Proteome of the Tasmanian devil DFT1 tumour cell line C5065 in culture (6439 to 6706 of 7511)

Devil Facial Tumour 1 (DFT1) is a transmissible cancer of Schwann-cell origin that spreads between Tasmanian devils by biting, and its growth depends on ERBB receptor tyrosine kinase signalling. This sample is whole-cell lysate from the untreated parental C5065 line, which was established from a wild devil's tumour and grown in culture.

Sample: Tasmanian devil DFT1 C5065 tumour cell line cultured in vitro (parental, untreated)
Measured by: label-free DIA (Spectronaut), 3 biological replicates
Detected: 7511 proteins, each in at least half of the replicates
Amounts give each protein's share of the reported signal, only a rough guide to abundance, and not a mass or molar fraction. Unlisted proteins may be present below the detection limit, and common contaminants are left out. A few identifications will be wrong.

Rank	Gene	Description	Abundance (ppm)	Found in
6439	ZNF330	Zinc finger protein 330	5.1	3/3
6440	IMPA2	Inositol-1-monophosphatase	5	3/3
6441	PIAS1	Protein inhibitor of activated STAT 1	5	3/3
6442	ADAM15	ADAM metallopeptidase domain 15	5	3/3
6443	KIF13A	Kinesin family member 13A	5	3/3
6444	PTPRM	protein-tyrosine-phosphatase	5	3/3
6445	CEP85	Centrosomal protein 85	5	3/3
6446	RERE	Arginine-glutamic acid dipeptide repeats	5	3/3
6447	PHC1	Polyhomeotic homolog 1	5	3/3
6448	UROS	uroporphyrinogen-III synthase	5	3/3
6449	MTHFD2L	methenyltetrahydrofolate cyclohydrolase	5	3/3
6450	TTC8	Tetratricopeptide repeat domain 8	5	3/3
6451	NRG1	Pro-neuregulin-1, membrane-bound isoform	5	3/3
6452	BCAM	Ig-like domain-containing protein	5	3/3
6453	CDCA2	PP1-binding domain-containing protein	5	3/3
6454	ATRIP	ATR interacting protein	5	3/3
6455	ANAPC16	Anaphase-promoting complex subunit 16	5	3/3
6456	NME4	Nucleoside diphosphate kinase	5	3/3
6457	RBL1	RB transcriptional corepressor like 1	5	3/3
6458	A0A7N4NZY0	DENN domain containing 1A	5	3/3
6459	ACTR5	Actin related protein 5	5	3/3
6460	FOXO1	Forkhead box protein O1	5	3/3
6461	ATP13A2	ATPase cation transporting 13A2	5	3/3
6462	NHSL3	NHS like 3	5	3/3
6463	SOX13	SRY-box transcription factor 13	5	3/3
6464	LOC100930545	Caspase 6	5	3/3
6465	ANKRD44	Ankyrin repeat domain 44	5	3/3
6466	TNS2	Tensin 2	5	3/3
6467	A0A7N4PQV6	AH domain-containing protein	5	3/3
6468	TAF2	Transcription initiation factor TFIID subunit 2	5	3/3
6469	MFSD10	Major facilitator superfamily (MFS) profile domain-containing protein	5	3/3
6470	SLC36A1	Amino acid transporter transmembrane domain-containing protein	5	3/3
6471	BRD7	Bromodomain containing 7	4.9	3/3
6472	TEX30	KANL3/Tex30 alpha/beta hydrolase-like domain-containing protein	4.9	3/3
6473	ARHGAP31	Rho GTPase activating protein 31	4.9	3/3
6474	GSTCD	Glutathione S-transferase C-terminal domain-containing protein	4.9	3/3
6475	MASTL	Microtubule associated serine/threonine kinase like	4.9	3/3
6476	LOC100914848	AIG1-type G domain-containing protein	4.9	3/3
6477	DRC3	Dynein regulatory complex subunit 3	4.9	2/3
6478	DET1	DET1 partner of COP1 E3 ubiquitin ligase	4.9	3/3
6479	AUTS2	Activator of transcription and developmental regulator AUTS2	4.9	3/3
6480	ARHGAP23	Rho GTPase activating protein 23	4.9	3/3
6481	BCOR	BCL6 corepressor	4.9	3/3
6482	SKA1	Spindle and kinetochore-associated protein 1	4.9	3/3
6483	EGFLAM	EGF like, fibronectin type III and laminin G domains	4.9	3/3
6484	SLC35F1	Solute carrier family 35 member F1	4.9	3/3
6485	RND2	Rho family GTPase 2	4.9	3/3
6486	ABCG2	ATP binding cassette subfamily G member 2 (Junior blood group)	4.9	3/3
6487	IL6ST	Interleukin 6 cytokine family signal transducer	4.9	3/3
6488	PSEN2	Presenilin	4.9	3/3
6489	NCOA4	Nuclear coactivator domain-containing protein	4.9	3/3
6490	KBTBD2	Kelch repeat and BTB domain containing 2	4.9	3/3
6491	SPRYD3	SPRY domain containing 3	4.9	3/3
6492	CENPO	Centromere protein O	4.9	3/3
6493	RPS6KA2	Ribosomal protein S6 kinase	4.9	3/3
6494	A0A7N4PDH6	Nudix hydrolase domain-containing protein	4.9	3/3
6495	EPS8	Epidermal growth factor receptor pathway substrate 8	4.8	3/3
6496	IFI35	NID domain-containing protein	4.8	3/3
6497	NPR2	Guanylate cyclase	4.8	3/3
6498	CCT6B	Chaperonin containing TCP1 subunit 6B	4.8	3/3
6499	RNF41	E3 ubiquitin-protein ligase NRDP1	4.8	3/3
6500	THBS4	Thrombospondin 4	4.8	3/3
6501	NDC80	Kinetochore protein NDC80	4.8	3/3
6502	DSN1	DSN1 component of MIS12 kinetochore complex	4.8	3/3
6503	CALCOCO2	Calcium binding and coiled-coil domain 2	4.8	3/3
6504	TCP11L2	T-complex 11 like 2	4.8	3/3
6505	SEC14L1	SEC14 like lipid binding 1	4.8	3/3
6506	SETX	Senataxin	4.8	3/3
6507	CTNNAL1	Catenin alpha like 1	4.8	3/3
6508	BMI1	BMI1 proto-oncogene, polycomb ring finger	4.8	3/3
6509	LMBRD2	LMBR1 domain containing 2	4.8	3/3
6510	ULK1	non-specific serine/threonine protein kinase	4.8	3/3
6511	E2F3	E2F transcription factor 3	4.8	3/3
6512	KNL1	Knl1 C-terminal RWD domain-containing protein	4.8	3/3
6513	SGCE	Sarcoglycan epsilon	4.8	3/3
6514	FBXO4	F-box protein 4	4.8	3/3
6515	ZNF800	Zinc finger protein 800	4.8	3/3
6516	NCOA2	Nuclear receptor coactivator	4.8	3/3
6517	SLC44A2	Choline transporter-like protein	4.8	3/3
6518	ADCY9	Adenylate cyclase 9	4.8	3/3
6519	A0A7N4P068	Golgin subfamily A member 7/ERF4 domain-containing protein	4.8	3/3
6520	SNX33	Sorting nexin	4.7	3/3
6521	PTPRJ	protein-tyrosine-phosphatase	4.7	3/3
6522	BAZ2B	Bromodomain adjacent to zinc finger domain 2B	4.7	2/3
6523	ZNF532	Zinc finger protein 532	4.7	3/3
6524	DALRD3	DALR anticodon binding domain containing 3	4.7	3/3
6525	AZI2	5-azacytidine induced 2	4.7	3/3
6526	TAF6L	TATA-box binding protein associated factor 6 like	4.7	3/3
6527	A0A7N4NS64	Methylated-DNA-[protein]-cysteine S-methyltransferase DNA binding domain-containing protein	4.7	3/3
6528	STOML1	Stomatin like 1	4.7	3/3
6529	ATG2B	Autophagy related 2B	4.7	3/3
6530	NFRKB	Nuclear factor related to kappaB binding protein	4.7	3/3
6531	R3HCC1	R3H domain-containing protein	4.7	3/3
6532	CDK12	Cyclin dependent kinase 12	4.7	3/3
6533	LOC100919303	Tetraspanin	4.7	3/3
6534	PMS2	PMS1 homolog 2, mismatch repair system component	4.7	3/3
6535	IFT88	Intraflagellar transport 88	4.7	3/3
6536	ANKRD52	Ankyrin repeat domain 52	4.7	3/3
6537	AP5M1	AP-5 complex subunit mu-1	4.7	3/3
6538	NR3C1	Glucocorticoid receptor	4.7	3/3
6539	MICU2	Mitochondrial calcium uptake 2	4.7	3/3
6540	CDKN1A	Cyclin dependent kinase inhibitor 1A	4.7	3/3
6541	JUP	Junction plakoglobin	4.7	3/3
6542	CLCN4	Chloride channel protein	4.7	3/3
6543	HEATR5A	HEAT repeat containing 5A	4.7	3/3
6544	ARAF	non-specific serine/threonine protein kinase	4.6	3/3
6545	FBXO11	F-box protein 11	4.6	3/3
6546	TRAF5	TNF receptor-associated factor	4.6	2/3
6547	CDC42EP3	CDC42 effector protein 3	4.6	2/3
6548	ARMC9	LisH domain-containing protein ARMC9	4.6	3/3
6549	COPZ2	Coatomer subunit zeta	4.6	3/3
6550	ZKSCAN1	Zinc finger with KRAB and SCAN domains 1	4.6	3/3
6551	USP33	ubiquitinyl hydrolase 1	4.6	3/3
6552	MPG	DNA-3-methyladenine glycosylase II	4.6	3/3
6553	NR2F2	Nuclear receptor subfamily 2 group F member 2	4.6	3/3
6554	LOC100926457	Leucine-rich repeat-containing protein 14	4.6	3/3
6555	SIPA1L1	Signal induced proliferation associated 1 like 1	4.6	3/3
6556	PIEZO1	Piezo-type mechanosensitive ion channel component	4.6	3/3
6557	CDH6	Cadherin 6	4.6	3/3
6558	ZNF654	Zinc finger protein 654	4.6	3/3
6559	FAM76A	Family with sequence similarity 76 member A	4.6	3/3
6560	SOX5	SRY-box transcription factor 5	4.6	3/3
6561	ZNF24	Zinc finger protein 24	4.6	3/3
6562	FBXL17	F-box and leucine rich repeat protein 17	4.6	3/3
6563	WAC	WW domain containing adaptor with coiled-coil	4.6	3/3
6564	KIRREL1	Ig-like domain-containing protein	4.6	3/3
6565	PCGF6	Polycomb group ring finger 6	4.6	3/3
6566	SLC4A2	Anion exchange protein	4.6	3/3
6567	PIP4P2	Phosphatidylinositol-4,5-bisphosphate 4-phosphatase	4.6	3/3
6568	EPB41L4B	FERM domain-containing protein	4.6	3/3
6569	TTC3	RING-type E3 ubiquitin transferase	4.6	3/3
6570	ECD	Ecdysoneless cell cycle regulator	4.6	3/3
6571	TTPAL	Alpha tocopherol transfer protein like	4.6	3/3
6572	IFT81	IFT81 calponin homology domain-containing protein	4.6	3/3
6573	TTC5	Tetratricopeptide repeat domain 5	4.6	3/3
6574	MINDY2	Ubiquitin carboxyl-terminal hydrolase	4.5	3/3
6575	C1QTNF6	C1q and TNF related 6	4.5	2/3
6576	PAN3	PAN2-PAN3 deadenylation complex subunit PAN3	4.5	3/3
6577	SQOR	FAD/NAD(P)-binding domain-containing protein	4.5	2/3
6578	NFASC	Neurofascin	4.5	3/3
6579	MEX3C	Mex-3 RNA binding family member C	4.5	3/3
6580	RAD51AP1	RAD51 associated protein 1	4.5	3/3
6581	PRDM2	PR/SET domain 2	4.5	3/3
6582	XIAP	X-linked inhibitor of apoptosis	4.5	3/3
6583	LOC100934314	RNA helicase	4.5	3/3
6584	TRIM47	Tripartite motif containing 47	4.5	3/3
6585	DMXL2	Dmx like 2	4.5	3/3
6586	KIF22	Kinesin-like protein	4.5	3/3
6587	PMS1	PMS1 homolog 1, mismatch repair system component	4.5	3/3
6588	MARK4	non-specific serine/threonine protein kinase	4.5	3/3
6589	TATDN3	TatD DNase domain containing 3	4.5	3/3
6590	CHST12	Carbohydrate sulfotransferase	4.5	3/3
6591	CMTR2	Cap-specific mRNA (nucleoside-2'-O-)-methyltransferase 2	4.5	3/3
6592	LOC100918029	Flavin-containing monooxygenase	4.5	3/3
6593	WDR35	WD repeat-containing protein 35	4.5	3/3
6594	TRUB2	TruB pseudouridine synthase family member 2	4.5	3/3
6595	CRLS1	Cardiolipin synthase 1	4.5	3/3
6596	B4GALT1	Beta-1,4-galactosyltransferase	4.5	3/3
6597	POU3F4	POU domain protein	4.5	3/3
6598	ITM2A	Integral membrane protein 2	4.5	3/3
6599	IPO11	Importin-7/11-like TPR repeats domain-containing protein	4.5	3/3
6600	IFT172	Intraflagellar transport 172	4.4	3/3
6601	SNAP91	Synaptosome associated protein 91	4.4	3/3
6602	UBXN8	UBX domain-containing protein	4.4	2/3
6603	TECPR2	Tectonin beta-propeller repeat containing 2	4.4	3/3
6604	ZNF687	Zinc finger protein 687	4.4	3/3
6605	HAUS4	HAUS augmin like complex subunit 4	4.4	3/3
6606	TWSG1	Twisted gastrulation BMP signaling modulator 1	4.4	3/3
6607	RANGRF	RAN guanine nucleotide release factor	4.4	3/3
6608	SPNS1	Sphingolipid transporter 1 (putative)	4.4	3/3
6609	CCDC32	Coiled-coil domain containing 32	4.4	3/3
6610	C2H15orf39	Uncharacterized protein	4.4	3/3
6611	ADCY7	Adenylate cyclase type 7	4.4	3/3
6612	PEX2	Peroxisome biogenesis factor 2	4.4	3/3
6613	G3WJI1	Eukaryotic translation initiation factor 4E nuclear import factor 1	4.4	3/3
6614	CKAP2	Cytoskeleton-associated protein 2 C-terminal domain-containing protein	4.4	3/3
6615	MISP3	A-kinase anchor protein 2 C-terminal domain-containing protein	4.4	3/3
6616	RAP1GAP	RAP1 GTPase activating protein	4.4	3/3
6617	METTL4	Methyltransferase 4, N6-adenosine	4.4	3/3
6618	KLHL20	Kelch like family member 20	4.4	3/3
6619	MTURN	Maturin	4.4	3/3
6620	TADA2B	Transcriptional adapter	4.4	3/3
6621	WDR20	WD repeat domain 20	4.4	3/3
6622	SMAD5	Mothers against decapentaplegic homolog	4.4	3/3
6623	PKD2	Polycystin 2, transient receptor potential cation channel	4.4	2/3
6624	ESCO2	Establishment of sister chromatid cohesion N-acetyltransferase 2	4.4	3/3
6625	YJU2B	Probable splicing factor YJU2B	4.4	3/3
6626	PDRG1	p53 and DNA damage-regulated protein 1	4.4	3/3
6627	DNAAF2	Protein kintoun	4.4	3/3
6628	SLC25A53	Solute carrier family 25 member 53	4.4	3/3
6629	WIF1	Wnt inhibitory factor 1	4.4	3/3
6630	NDUFS6	NADH:ubiquinone oxidoreductase subunit S6	4.3	3/3
6631	NOTCH1	Neurogenic locus notch homolog protein 1	4.3	3/3
6632	KCNA1	Potassium voltage-gated channel subfamily A member 1	4.3	3/3
6633	EFR3A	EFR3 homolog A	4.3	3/3
6634	ESRRA	Estrogen related receptor alpha	4.3	3/3
6635	PLEKHG5	Pleckstrin homology and RhoGEF domain containing G5	4.3	3/3
6636	UBR3	E3 ubiquitin-protein ligase	4.3	3/3
6637	PHOSPHO1	Phosphoethanolamine/phosphocholine phosphatase 1	4.3	3/3
6638	SH2D6	SH2 domain-containing protein	4.3	3/3
6639	GAL3ST1	Galactose-3-O-sulfotransferase 1	4.3	3/3
6640	RSPRY1	Ring finger and SPRY domain containing 1	4.3	3/3
6641	FPGT	Fucose-1-phosphate guanylyltransferase	4.3	3/3
6642	MAP3K1	Mitogen-activated protein kinase kinase kinase 1	4.3	2/3
6643	LOC100922210	PID domain-containing protein	4.3	3/3
6644	A0A7N4V887	Proline rich 12	4.3	3/3
6645	NSD3	Nuclear receptor binding SET domain protein 3	4.3	3/3
6646	KAT14	Lysine acetyltransferase 14	4.3	3/3
6647	FAM135A	Family with sequence similarity 135 member A	4.3	3/3
6648	KANK2	KN motif and ankyrin repeat domains 2	4.3	2/3
6649	PAIP2	Poly(A) binding protein interacting protein 2	4.3	3/3
6650	CEP55	Centrosomal protein 55	4.3	3/3
6651	A0A7N4NQZ7	Thioredoxin-like fold domain-containing protein	4.3	3/3
6652	CMTM7	CKLF like MARVEL transmembrane domain containing 7	4.3	3/3
6653	PRMT8	Protein arginine methyltransferase 8	4.3	3/3
6654	TTC33	Uncharacterized protein	4.3	3/3
6655	SC5D	Fatty acid hydroxylase domain-containing protein	4.3	3/3
6656	SSNA1	SS nuclear autoantigen 1	4.3	3/3
6657	DTNBP1	Dystrobrevin binding protein 1	4.3	3/3
6658	MARF1	Meiosis regulator and mRNA stability factor 1	4.3	3/3
6659	PYGO2	Pygopus family PHD finger 2	4.3	3/3
6660	FCGR2B	Ig-like domain-containing protein	4.3	3/3
6661	SCLT1	Sodium channel and clathrin linker 1	4.3	3/3
6662	JUNB	JunB proto-oncogene, AP-1 transcription factor subunit	4.2	3/3
6663	POLE4	Transcription factor CBF/NF-Y/archaeal histone domain-containing protein	4.2	2/3
6664	FAM118A	Family with sequence similarity 118 member A	4.2	3/3
6665	FGFR1OP2	FGFR1 oncogene partner 2	4.2	3/3
6666	MRPL10	Large ribosomal subunit protein uL10m	4.2	3/3
6667	FAM185A	Putative adhesin domain-containing protein	4.2	3/3
6668	BRD9	Bromodomain containing 9	4.2	3/3
6669	A0A7N4PFS1	Uncharacterized protein	4.2	3/3
6670	TRAF2	TNF receptor-associated factor	4.2	3/3
6671	USP22	Ubiquitin carboxyl-terminal hydrolase	4.2	3/3
6672	EPB41	Protein 4.1	4.2	3/3
6673	TRMT61B	tRNA (adenine(58)-N(1))-methyltransferase	4.2	3/3
6674	TBC1D1	TBC1 domain family member 1	4.2	3/3
6675	XPA	XPA, DNA damage recognition and repair factor	4.2	3/3
6676	MTSS2	MTSS I-BAR domain containing 2	4.2	3/3
6677	LOC100922483	Zinc finger protein 396	4.2	3/3
6678	EFCAB7	EF-hand calcium binding domain 7	4.2	3/3
6679	ERBB2	Receptor protein-tyrosine kinase	4.2	2/3
6680	ABCA1	ATP binding cassette subfamily A member 1	4.2	3/3
6681	CCDC71L	Coiled-coil domain containing 71 like	4.2	3/3
6682	MYO19	Myosin motor domain-containing protein	4.2	3/3
6683	SORL1	Sortilin-related receptor	4.2	3/3
6684	KLHL11	Kelch like family member 11	4.2	3/3
6685	RAB28	RAB28, member RAS oncogene family	4.2	3/3
6686	RBL2	RB transcriptional corepressor like 2	4.2	3/3
6687	BBS9	Bardet-Biedl syndrome 9	4.2	3/3
6688	AP4E1	Adaptor related protein complex 4 subunit epsilon 1	4.2	3/3
6689	IRS2	Insulin receptor substrate 2	4.2	3/3
6690	A0A7N4PH94	TOG domain-containing protein	4.2	3/3
6691	RASGEF1C	Protein kinase domain-containing protein	4.2	3/3
6692	GINS1	DNA replication complex GINS protein PSF1	4.1	3/3
6693	ATP9A	Phospholipid-transporting ATPase	4.1	3/3
6694	ABL2	Tyrosine-protein kinase	4.1	3/3
6695	RAB43	RAB43, member RAS oncogene family	4.1	3/3
6696	FANCA	FA complementation group A	4.1	3/3
6697	ADAM9	ADAM metallopeptidase domain 9	4.1	3/3
6698	ZDHHC20	Palmitoyltransferase	4.1	3/3
6699	ODF2	Outer dense fiber of sperm tails 2	4.1	3/3
6700	TMEM120B	Transmembrane protein 120B	4.1	3/3
6701	RXRA	Retinoic acid receptor RXR	4.1	3/3
6702	MTERF2	Mitochondrial transcription termination factor 2	4.1	3/3
6703	SMG6	Telomerase-binding protein EST1A	4.1	3/3
6704	SLC25A42	Solute carrier family 25 member 42	4.1	3/3
6705	IFT46	Intraflagellar transport protein 46 homolog	4.1	3/3
6706	PEX13	Peroxisomal membrane protein PEX13	4.1	3/3